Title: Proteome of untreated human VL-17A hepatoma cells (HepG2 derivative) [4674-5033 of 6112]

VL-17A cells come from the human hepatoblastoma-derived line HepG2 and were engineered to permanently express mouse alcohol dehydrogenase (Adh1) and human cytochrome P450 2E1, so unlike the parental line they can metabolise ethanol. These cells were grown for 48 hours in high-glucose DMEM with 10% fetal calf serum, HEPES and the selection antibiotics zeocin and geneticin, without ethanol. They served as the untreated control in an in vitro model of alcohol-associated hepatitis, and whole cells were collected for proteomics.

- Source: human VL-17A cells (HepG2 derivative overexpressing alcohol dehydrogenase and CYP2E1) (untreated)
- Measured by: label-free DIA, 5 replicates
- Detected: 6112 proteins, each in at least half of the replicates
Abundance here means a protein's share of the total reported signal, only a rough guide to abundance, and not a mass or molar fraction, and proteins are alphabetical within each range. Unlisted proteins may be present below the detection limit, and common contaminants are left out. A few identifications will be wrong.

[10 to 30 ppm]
- ALS2, Alsin [Q96Q42]
- ARFGEF3, Brefeldin A-inhibited guanine nucleotide-exchange protein 3 [Q5TH69]
- ARMT1, Damage-control phosphatase ARMT1 [Q9H993]
- ARPIN, Arpin [Q7Z6K5]
- ARRB2, Beta-arrestin-2 [P32121]
- ASCC1, Activating signal cointegrator 1 complex subunit 1 [Q8N9N2]
- ATF7, Cyclic AMP-dependent transcription factor ATF-7 [P17544]
- BACH1, Transcription regulator protein BACH1 [O14867]
- CABLES1, CDK5 and ABL1 enzyme substrate 1 [Q8TDN4]
- CDC26, Anaphase-promoting complex subunit CDC26 [Q8NHZ8]
- CEP290, Centrosomal protein of 290 kDa [O15078]
- CPNE3, Copine-3 [O75131]
- CRYL1, Lambda-crystallin homolog [Q9Y2S2]
- CYREN, Cell cycle regulator of non-homologous end joining [Q9BWK5]
- DCUN1D5, DCN1-like protein 5 [Q9BTE7]
- DHCR24, Delta(24)-sterol reductase [Q15392]
- DHCR7, 7-dehydrocholesterol reductase [Q9UBM7]
- DHRS7, Dehydrogenase/reductase SDR family member 7 [Q9Y394]
- DNAJC10, DnaJ homolog subfamily C member 10 [Q8IXB1]
- DOT1L, Histone-lysine N-methyltransferase, H3 lysine-79 specific [Q8TEK3]
- DPYSL4, Dihydropyrimidinase-related protein 4 [O14531]
- ELF2, ETS-related transcription factor Elf-2 [Q15723]
- ESAM, Endothelial cell-selective adhesion molecule [Q96AP7]
- EXOSC7, Exosome complex component RRP42 [Q15024]
- FADD, FAS-associated death domain protein [Q13158]
- FAM3B, Protein FAM3B [P58499]
- FAM83H, Protein FAM83H [Q6ZRV2]
- FBXO22, F-box only protein 22 [Q8NEZ5]
- FGFR1OP2, FGFR1 oncogene partner 2 [Q9NVK5]
- GATAD2B, Transcriptional repressor p66-beta [Q8WXI9]
- GGCX, Vitamin K-dependent gamma-carboxylase [P38435]
- GLA, Alpha-galactosidase A [P06280]
- GOLT1B, Vesicle transport protein GOT1B [Q9Y3E0]
- GPX7, Glutathione peroxidase 7 [Q96SL4]
- GSTM1, Glutathione S-transferase Mu 1 [P09488]
- HDAC1, Histone deacetylase 1 [Q13547]
- HELZ2, 3'-5' exoribonuclease HELZ2 [Q9BYK8]
- HSP90AB4P, Putative heat shock protein HSP 90-beta 4 [Q58FF6]
- HSPBP1, Hsp70-binding protein 1 [Q9NZL4]
- IMPA2, Inositol monophosphatase 2 [O14732]
- INPP1, Inositol polyphosphate 1-phosphatase [P49441]
- INTS3, Integrator complex subunit 3 [Q68E01]
- IQGAP3, Ras GTPase-activating-like protein IQGAP3 [Q86VI3]
- KATNB1, Katanin p80 WD40 repeat-containing subunit B1 [Q9BVA0]
- KCMF1, E3 ubiquitin-protein ligase KCMF1 [Q9P0J7]
- KIDINS220, Kinase D-interacting substrate of 220 kDa [Q9ULH0]
- KIFBP, KIF-binding protein [Q96EK5]
- LARP1B, La-related protein 1B [A0A3B3ISF0]
- LCMT1, Leucine carboxyl methyltransferase 1 [Q9UIC8]
- LDLR, Low-density lipoprotein receptor [P01130]
- LOXL4, Lysyl oxidase homolog 4 [Q96JB6]
- MCM10, Protein MCM10 homolog [Q7L590]
- MGST1, Microsomal glutathione S-transferase 1 [P10620]
- MLLT1, Protein ENL [Q03111]
- MLYCD, Malonyl-CoA decarboxylase, mitochondrial [O95822]
- MPC1, Mitochondrial pyruvate carrier 1 [Q9Y5U8]
- MPZL1, Myelin protein zero-like protein 1 [O95297]
- MYO15B, Unconventional myosin-XVB [Q96JP2]
- MYORG, Myogenesis-regulating glycosidase [Q6NSJ0]
- NARS2, Asparaginyl-tRNA synthetase [Q96I59]
- NAXD, ATP-dependent (S)-NAD(P)H-hydrate dehydratase [Q8IW45]
- NCAPD3, Condensin-2 complex subunit D3 [P42695]
- NDUFA3, NADH dehydrogenase [ubiquinone] 1 alpha subcomplex subunit 3 [O95167]
- NRDC, Nardilysin [O43847]
- NUDCD3, NudC domain-containing protein 3 [Q8IVD9]
- NUDT2, Bis(5'-nucleosyl)-tetraphosphatase [asymmetrical] [P50583]
- OTUD6B, Deubiquitinase OTUD6B [Q8N6M0]
- OXSM, 3-oxoacyl-[acyl-carrier-protein] synthase, mitochondrial [Q9NWU1]
- PEF1, Peflin [Q9UBV8]
- PHLDA2, Pleckstrin homology-like domain family A member 2 [Q53GA4]
- PICALM, Phosphatidylinositol-binding clathrin assembly protein [Q13492]
- PIGG, GPI ethanolamine phosphate transferase 2, catalytic subunit [Q5H8A4]
- POLA2, DNA polymerase alpha subunit B [Q14181]
- PPM1F, Protein phosphatase 1F [P49593]
- PPP3CB, Serine/threonine-protein phosphatase 2B catalytic subunit beta isoform [P16298]
- PPTC7, Protein phosphatase PTC7 homolog [Q8NI37]
- PREP, Prolyl endopeptidase [P48147]
- PRIMPOL, DNA-directed primase/polymerase protein [Q96LW4]
- PRKD2, Serine/threonine-protein kinase D2 [Q9BZL6]
- PRR12, Proline-rich protein 12 [Q9ULL5]
- PTOV1, Prostate tumor-overexpressed gene 1 protein [Q86YD1]
- QRICH1, Transcriptional regulator QRICH1 [Q2TAL8]
- RAB31, Ras-related protein Rab-31 [Q13636]
- RAB4A, Ras-related protein Rab-4A [P20338]
- RAP2B, Ras-related protein Rap-2b [P61225]
- RDH11, Retinol dehydrogenase 11 [Q8TC12]
- RIOX1, Ribosomal oxygenase 1 [Q9H6W3]
- RRAS2, Ras-related protein R-Ras2 [P62070]
- SCML2, Sex comb on midleg-like protein 2 [Q9UQR0]
- SCNM1, Sodium channel modifier 1 [Q9BWG6]
- SEPTIN10, Septin-10 [Q9P0V9]
- SKI, Ski oncogene [P12755]
- SLC39A4, Zinc transporter ZIP4 [Q6P5W5]
- SLC39A5, Zinc transporter ZIP5 [Q6ZMH5]
- SLC4A7, Sodium bicarbonate cotransporter 3 [Q9Y6M7]
- SLC7A2, Cationic amino acid transporter 2 [P52569]
- SNAPC2, snRNA-activating protein complex subunit 2 [Q13487]
- SOX13, Transcription factor SOX-13 [Q9UN79]
- TACC2, Transforming acidic coiled-coil-containing protein 2 [O95359]
- TAF9B, Transcription initiation factor TFIID subunit 9B [Q9HBM6]
- TOP3B, DNA topoisomerase 3-beta-1 [O95985]
- TPMT, Thiopurine S-methyltransferase [P51580]
- TYW5, tRNA wybutosine-synthesizing protein 5 [A2RUC4]
- UNK, RING finger protein unkempt homolog [Q9C0B0]
- UPF3A, Regulator of nonsense transcripts 3A [Q9H1J1]
- USP34, Ubiquitin carboxyl-terminal hydrolase 34 [Q70CQ2]
- UTP25, U3 small nucleolar RNA-associated protein 25 homolog [Q68CQ4]
- VWA1, von Willebrand factor A domain-containing protein 1 [Q6PCB0]
- YEATS4, YEATS domain-containing protein 4 [O95619]
- YIPF6, Protein YIPF6 [Q96EC8]
- ZCCHC10, Zinc finger CCHC domain-containing protein 10 [Q8TBK6]
- ZNF362, Zinc finger protein 362 [Q5T0B9]
- ZW10, Centromere/kinetochore protein zw10 homolog [O43264]

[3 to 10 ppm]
- ABCA1, Phospholipid-transporting ATPase ABCA1 [O95477]
- ABCC5, ATP-binding cassette sub-family C member 5 [O15440]
- ABCF3, ATP-binding cassette sub-family F member 3 [Q9NUQ8]
- ACACB, Acetyl-CoA carboxylase 2 [O00763]
- ACAD10, Acyl-CoA dehydrogenase family member 10 [Q6JQN1]
- ACOX3, Peroxisomal acyl-coenzyme A oxidase 3 [O15254]
- ADAT1, tRNA-specific adenosine deaminase 1 [Q9BUB4]
- ALMS1, Centrosome-associated protein ALMS1 [Q8TCU4]
- ANKRD13A, Ankyrin repeat domain-containing protein 13A [Q8IZ07]
- ANKRD54, Ankyrin repeat domain-containing protein 54 [Q6NXT1]
- ANO10, Anoctamin-10 [Q9NW15]
- AP5M1, AP-5 complex subunit mu-1 [Q9H0R1]
- AQR, RNA helicase aquarius [O60306]
- ARID5B, AT-rich interactive domain-containing protein 5B [Q14865]
- ARMC10, Armadillo repeat-containing protein 10 [Q8N2F6]
- ASAP1, Arf-GAP with SH3 domain, ANK repeat and PH domain-containing protein 1 [Q9ULH1]
- ATP2B4, Plasma membrane calcium-transporting ATPase 4 [P23634]
- ATXN3, Ataxin-3 [P54252]
- AVL9, Late secretory pathway protein AVL9 homolog [Q8NBF6]
- BBS2, BBSome complex member BBS2 [Q9BXC9]
- BCL7A, B-cell CLL/lymphoma 7 protein family member A [Q4VC05]
- BIRC2, Baculoviral IAP repeat-containing protein 2 [Q13490]
- BLOC1S5, Biogenesis of lysosome-related organelles complex 1 subunit 5 [Q8TDH9]
- BMI1, Polycomb complex protein BMI-1 [P35226]
- BMPR1A, Bone morphogenetic protein receptor type-1A [P36894]
- BORCS7, BLOC-1-related complex subunit 7 [Q96B45]
- BSDC1, BSD domain-containing protein 1 [Q9NW68]
- C14orf93, Uncharacterized protein C14orf93 [Q9H972]
- C7orf25, UPF0415 protein C7orf25 [Q9BPX7]
- CACTIN, Splicing factor Cactin [Q8WUQ7]
- CALML4, Calmodulin-like protein 4 [Q96GE6]
- CAMLG, Guided entry of tail-anchored proteins factor CAMLG [P49069]
- CASKIN2, Caskin-2 [Q8WXE0]
- CBLB, E3 ubiquitin-protein ligase CBL-B [Q13191]
- CCDC88A, Girdin [Q3V6T2]
- CCDC88C, Protein Daple [Q9P219]
- CDC23, Cell division cycle protein 23 homolog [Q9UJX2]
- CDC37L1, Hsp90 co-chaperone Cdc37-like 1 [Q7L3B6]
- CDCA5, Sororin [Q96FF9]
- CDKN1B, Cyclin-dependent kinase inhibitor 1B [P46527]
- CGN, Cingulin [Q9P2M7]
- CLDN12, Claudin-12 [P56749]
- COG5, Conserved oligomeric Golgi complex subunit 5 [Q9UP83]
- COPS7B, COP9 signalosome complex subunit 7b [Q9H9Q2]
- CRACD, Capping protein-inhibiting regulator of actin dynamics [Q6ZU35]
- CRTC2, CREB-regulated transcription coactivator 2 [Q53ET0]
- CUSTOS, Protein CUSTOS [Q96C57]
- DCBLD1, Discoidin, CUB and LCCL domain-containing protein 1 [Q8N8Z6]
- DCPS, m7GpppX diphosphatase [Q96C86]
- DDA1, DET1- and DDB1-associated protein 1 [Q9BW61]
- DENND4C, DENN domain-containing protein 4C [Q5VZ89]
- DFFB, DNA fragmentation factor subunit beta [O76075]
- DHX40, Probable ATP-dependent RNA helicase DHX40 [Q8IX18]
- DLC1, Rho GTPase-activating protein 7 [Q96QB1]
- DOCK4, Dedicator of cytokinesis protein 4 [Q8N1I0]
- DPCD, Protein DPCD [Q9BVM2]
- DSN1, Kinetochore-associated protein DSN1 homolog [Q9H410]
- ECSIT, Evolutionarily conserved signaling intermediate in Toll pathway, mitochondrial [Q9BQ95]
- EED, Polycomb protein EED [O75530]
- EHBP1L1, EH domain-binding protein 1-like protein 1 [Q8N3D4]
- EIF2B5, Translation initiation factor eIF2B subunit epsilon [Q13144]
- ELOVL1, Very long chain fatty acid elongase 1 [Q9BW60]
- EML2, Echinoderm microtubule-associated protein-like 2 [O95834]
- EPC2, Enhancer of polycomb homolog 2 [Q52LR7]
- EPN1, Epsin-1 [Q9Y6I3]
- ERBB3, Receptor tyrosine-protein kinase erbB-3 [P21860]
- FAM120B, Constitutive coactivator of peroxisome proliferator-activated receptor gamma [Q96EK7]
- FAM241B, Protein FAM241B [Q96D05]
- FAM91A1, Protein FAM91A1 [Q658Y4]
- FOXO3, Forkhead box protein O3 [O43524]
- FOXO6/FOXO1, Forkhead box protein O6 [A8MYZ6]
- FZR1, Fizzy-related protein homolog [Q9UM11]
- GGACT, Gamma-glutamylaminecyclotransferase [Q9BVM4]
- GGCT, Gamma-glutamylcyclotransferase [O75223]
- GPAT4, Glycerol-3-phosphate acyltransferase 4 [Q86UL3]
- GRPEL2, GrpE protein homolog 2, mitochondrial [Q8TAA5]
- GTSE1, G2 and S phase-expressed protein 1 [Q9NYZ3]
- GUF1, Translation factor GUF1, mitochondrial [Q8N442]
- GUSB, Beta-glucuronidase [P08236]
- HELZ, Probable helicase with zinc finger domain [P42694]
- HMG20B, SWI/SNF-related matrix-associated actin-dependent regulator of chromatin subfamily E member 1-related [Q9P0W2]
- HOMEZ, Homeobox and leucine zipper protein Homez [Q8IX15]
- ID1, DNA-binding protein inhibitor ID-1 [P41134]
- IFT81, Intraflagellar transport protein 81 homolog [Q8WYA0]
- INTS11, Integrator complex subunit 11 [Q5TA45]
- INTS4, Integrator complex subunit 4 [Q96HW7]
- INTS6, Integrator complex subunit 6 [Q9UL03]
- ITGB5, Integrin beta-5 [P18084]
- ITPKC, Inositol-trisphosphate 3-kinase C [Q96DU7]
- KANSL3, KAT8 regulatory NSL complex subunit 3 [Q9P2N6]
- KDM5B, Lysine-specific demethylase 5B [Q9UGL1]
- KHNYN, Protein KHNYN [O15037]
- KIF3A, Kinesin-like protein KIF3A [Q9Y496]
- KMT2B, Histone-lysine N-methyltransferase 2B [Q9UMN6]
- KRT20, Keratin, type I cytoskeletal 20 [P35900]
- L1RE1, LINE-1 retrotransposable element ORF1 protein [Q9UN81]
- L3MBTL2, Lethal(3)malignant brain tumor-like protein 2 [Q969R5]
- LENG8, Leukocyte receptor cluster member 8 [Q96PV6]
- LRP10, Low-density lipoprotein receptor-related protein 10 [Q7Z4F1]
- LRRC41, Leucine-rich repeat-containing protein 41 [Q15345]
- LYN, Tyrosine-protein kinase Lyn [P07948]
- LYPLAL1, Lysophospholipase-like protein 1 [Q5VWZ2]
- M6PR, Cation-dependent mannose-6-phosphate receptor [P20645]
- MALT1, Mucosa-associated lymphoid tissue lymphoma translocation protein 1 [Q9UDY8]
- MAPK7, Mitogen-activated protein kinase 7 [Q13164]
- MAPKAPK2, MAP kinase-activated protein kinase 2 [P49137]
- MBTPS1, Membrane-bound transcription factor site-1 protease [Q14703]
- MECP2, Methyl-CpG-binding protein 2 [P51608]
- MED10, Mediator of RNA polymerase II transcription subunit 10 [Q9BTT4]
- MED13, Mediator of RNA polymerase II transcription subunit 13 [Q9UHV7]
- MED26, Mediator of RNA polymerase II transcription subunit 26 [O95402]
- MEF2D, Myocyte-specific enhancer factor 2D [Q14814]
- MFN1, Mitofusin-1 [Q8IWA4]
- MICU2, Calcium uptake protein 2, mitochondrial [Q8IYU8]
- MIOS, GATOR2 complex protein MIOS [Q9NXC5]
- MIS12, Protein MIS12 homolog [Q9H081]
- MOB1B/MOB1A, MOB kinase activator 1B [Q7L9L4]
- MPC2, Mitochondrial pyruvate carrier 2 [O95563]
- MRM2, rRNA methyltransferase 2, mitochondrial [Q9UI43]
- MTO1, 5-taurinomethyluridine-[tRNA] synthase subunit MTO1, mitochondrial [Q9Y2Z2]
- MTSS1, Protein MTSS 1 [O43312]
- MYL6B, Myosin light chain 6B [P14649]
- NAA30, N-alpha-acetyltransferase 30 [Q147X3]
- NARF, Nuclear prelamin A recognition factor [Q9UHQ1]
- NCBP1, Nuclear cap-binding protein subunit 1 [Q09161]
- NEDD4, E3 ubiquitin-protein ligase NEDD4 [P46934]
- NF2, Merlin [P35240]
- NIBAN2, Protein Niban 2 [Q96TA1]
- NSD3, Histone-lysine N-methyltransferase NSD3 [Q9BZ95]
- NT5C3B, 7-methylguanosine phosphate-specific 5'-nucleotidase [Q969T7]
- NUFIP1, FMR1-interacting protein NUFIP1 [Q9UHK0]
- OBI1, ORC ubiquitin ligase 1 [Q5W0B1]
- OTULIN, Ubiquitin thioesterase otulin [Q96BN8]
- OXLD1, Oxidoreductase-like domain-containing protein 1 [Q5BKU9]
- PARP10, Protein mono-ADP-ribosyltransferase PARP10 [Q53GL7]
- PATJ, InaD-like protein [Q8NI35]
- PCK1, Phosphoenolpyruvate carboxykinase, cytosolic [GTP] [P35558]
- PDLIM3, PDZ and LIM domain protein 3 [Q53GG5]
- PEA15, Astrocytic phosphoprotein PEA-15 [Q15121]
- PEX14, Peroxisomal membrane protein PEX14 [O75381]
- PEX19, Peroxisomal biogenesis factor 19 [P40855]
- PEX5, Peroxisomal targeting signal 1 receptor [P50542]
- PEX6, Peroxisomal ATPase PEX6 [Q13608]
- PFKFB4, 6-phosphofructo-2-kinase/fructose-2,6-bisphosphatase 4 [Q16877]
- PGGT1B, Geranylgeranyl transferase type-1 subunit beta [P53609]
- PGK2, Phosphoglycerate kinase 2 [P07205]
- PHKB, Phosphorylase b kinase regulatory subunit beta [Q93100]
- PI4KB, Phosphatidylinositol 4-kinase beta [Q9UBF8]
- PIK3AP1, Phosphoinositide 3-kinase adapter protein 1 [Q6ZUJ8]
- PIK3C3, Phosphatidylinositol 3-kinase catalytic subunit type 3 [Q8NEB9]
- PIKFYVE, 1-phosphatidylinositol 3-phosphate 5-kinase [Q9Y2I7]
- PLCXD1, PI-PLC X domain-containing protein 1 [Q9NUJ7]
- PLEKHA6, Pleckstrin homology domain-containing family A member 6 [Q9Y2H5]
- PNPLA4, Patatin-like phospholipase domain-containing protein 4 [P41247]
- POGLUT3, Protein O-glucosyltransferase 3 [Q7Z4H8]
- POLA1, DNA polymerase alpha catalytic subunit [P09884]
- POLL, DNA polymerase lambda [Q9UGP5]
- POLR1B, DNA-directed RNA polymerase I subunit RPA2 [Q9H9Y6]
- POLR1H, DNA-directed RNA polymerase I subunit RPA12 [Q9P1U0]
- POM121C, Nuclear envelope pore membrane protein POM 121C [A8CG34]
- PON3, Serum paraoxonase/lactonase 3 [Q15166]
- PPP1R13B, Apoptosis-stimulating of p53 protein 1 [Q96KQ4]
- PPP1R3E, Protein phosphatase 1 regulatory subunit 3E [Q9H7J1]
- PPP1R9A, Neurabin-1 [Q9ULJ8]
- PPP3CA, Protein phosphatase 3 catalytic subunit alpha [Q08209]
- PPP4R3A, Serine/threonine-protein phosphatase 4 regulatory subunit 3A [Q6IN85]
- PRKAA2, 5'-AMP-activated protein kinase catalytic subunit alpha-2 [P54646]
- PSMB3, Proteasome subunit beta type-3 [P49720]
- PTEN, Phosphatidylinositol 3,4,5-trisphosphate 3-phosphatase and dual-specificity protein phosphatase PTEN [P60484]
- PTPRS, Receptor-type tyrosine-protein phosphatase S [Q13332]
- PWWP2B, PWWP domain-containing protein 2B [Q6NUJ5]
- RAB33B, Ras-related protein Rab-33B [Q9H082]
- RABGAP1L, Rab GTPase-activating protein 1-like [Q5R372]
- RABGEF1, Rab5 GDP/GTP exchange factor [Q9UJ41]
- RALA, Ras-related protein Ral-A [P11233]
- RAP1GDS1, Rap1 GTPase-GDP dissociation stimulator 1 [P52306]
- RHEB, GTP-binding protein Rheb [Q15382]
- RNF25, E3 ubiquitin-protein ligase RNF25 [Q96BH1]
- RPL36A, Large ribosomal subunit protein eL42 [P83881]
- RPS6KB1, Ribosomal protein S6 kinase beta-1 [P23443]
- RSF1, Remodeling and spacing factor 1 [Q96T23]
- RSPRY1, RING finger and SPRY domain-containing protein 1 [Q96DX4]
- RSU1, Ras suppressor protein 1 [Q15404]
- SAC3D1, SAC3 domain-containing protein 1 [A6NKF1]
- SASH1, SAM and SH3 domain-containing protein 1 [O94885]
- SCAF11, Protein SCAF11 [Q99590]
- SDC2, Syndecan-2 [P34741]
- SEC11A, Signal peptidase complex catalytic subunit SEC11A [P67812]
- SELENOO, Protein adenylyltransferase SelO, mitochondrial [Q9BVL4]
- SENP1, Sentrin-specific protease 1 [Q9P0U3]
- SENP3, Sentrin-specific protease 3 [Q9H4L4]
- SFI1, Protein SFI1 homolog [A8K8P3]
- SH2B1, SH2B adapter protein 1 [Q9NRF2]
- SIRT3, NAD-dependent protein deacetylase sirtuin-3, mitochondrial [Q9NTG7]
- SKA3, Spindle and kinetochore-associated protein 3 [Q8IX90]
- SLC25A20, Mitochondrial carnitine/acylcarnitine carrier protein [O43772]
- SMPD4, Sphingomyelin phosphodiesterase 4 [Q9NXE4]
- SNX17, Sorting nexin-17 [Q15036]
- SPART, Spartin [Q8N0X7]
- SPINT1, Kunitz-type protease inhibitor 1 [O43278]
- SS18L2, SS18-like protein 2 [Q9UHA2]
- STIM2, Stromal interaction molecule 2 [Q9P246]
- STK38, Serine/threonine-protein kinase 38 [Q15208]
- SUPT3H, Transcription initiation protein SPT3 homolog [O75486]
- SYVN1, E3 ubiquitin-protein ligase synoviolin [Q86TM6]
- TAX1BP1, Tax1-binding protein 1 [Q86VP1]
- TBC1D24, TBC1 domain family member 24 [Q9ULP9]
- TDP2, Tyrosyl-DNA phosphodiesterase 2 [O95551]
- TDRD7, Tudor domain-containing protein 7 [Q8NHU6]
- TGFBRAP1, Transforming growth factor-beta receptor-associated protein 1 [Q8WUH2]
- TIPRL, TIP41-like protein [O75663]
- TM9SF3, Transmembrane 9 superfamily member 3 [Q9HD45]
- TMEM192, Transmembrane protein 192 [Q8IY95]
- TMEM87A, Transmembrane protein 87A [Q8NBN3]
- TNRC18, Trinucleotide repeat-containing gene 18 protein [O15417]
- TOPBP1, DNA topoisomerase 2-binding protein 1 [Q92547]
- TPRN, Taperin [Q4KMQ1]
- TRAF4, TNF receptor-associated factor 4 [Q9BUZ4]
- TRAPPC6B, Trafficking protein particle complex subunit 6B [Q86SZ2]
- TRIM41, E3 ubiquitin-protein ligase TRIM41 [Q8WV44]
- TSC2, Tuberin [P49815]
- TTC28, Tetratricopeptide repeat protein 28 [Q96AY4]
- UBD, Ubiquitin D [O15205]
- UBE4B, Ubiquitin conjugation factor E4 B [O95155]
- UBOX5, RING finger protein 37 [O94941]
- UBP1, Upstream-binding protein 1 [Q9NZI7]
- UBXN2A, UBX domain-containing protein 2A [P68543]
- UCK1, Uridine-cytidine kinase 1 [Q9HA47]
- USF1, Upstream stimulatory factor 1 [P22415]
- USP11, Ubiquitin carboxyl-terminal hydrolase 11 [P51784]
- USP30, Ubiquitin carboxyl-terminal hydrolase 30 [Q70CQ3]
- USP32, Ubiquitin carboxyl-terminal hydrolase 32 [Q8NFA0]
- UTP15, U3 small nucleolar RNA-associated protein 15 homolog [Q8TED0]
- UTP23, rRNA-processing protein UTP23 homolog [Q9BRU9]
- VIM, Vimentin [P08670]
- VKORC1L1, Vitamin K epoxide reductase complex subunit 1-like protein 1 [Q8N0U8]
- VWA5A, von Willebrand factor A domain-containing protein 5A [O00534]
- WAC, WW domain-containing adapter protein with coiled-coil [Q9BTA9]
- WDR11, WD repeat-containing protein 11 [Q9BZH6]
- XPOT, Exportin-T [O43592]
- XRN1, 5'-3' exoribonuclease 1 [Q8IZH2]
- YBX3, Y-box-binding protein 3 [P16989]
- YJU2B, Probable splicing factor YJU2B [P13994]
- ZCCHC7, Zinc finger CCHC domain-containing protein 7 [Q8N3Z6]
- ZNF148, Zinc finger protein 148 [Q9UQR1]
- ZNF414, Zinc finger protein 414 [Q96IQ9]
- ZNF644, Zinc finger protein 644 [Q9H582]